Title: ribulose-1,5-bisphosphate carboxylase/oxygenase small subunit (chloroplast) (YP_874417.1) in Phaeodactylum tricornutum

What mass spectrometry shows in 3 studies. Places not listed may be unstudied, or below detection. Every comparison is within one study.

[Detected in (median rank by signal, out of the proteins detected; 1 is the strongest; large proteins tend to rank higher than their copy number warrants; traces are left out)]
  cultured cells (Phaeodactylum tricornutum with Rhodophyticola sp.) [no. 35 of 4600 (1 study)]
  cultured cells [no. 39 of 3800 (3 studies, 3 to 52)]
  cultured cells (Phaeodactylum tricornutum with Marinobacter sp.) [no. 43 of 4300 (1 study)]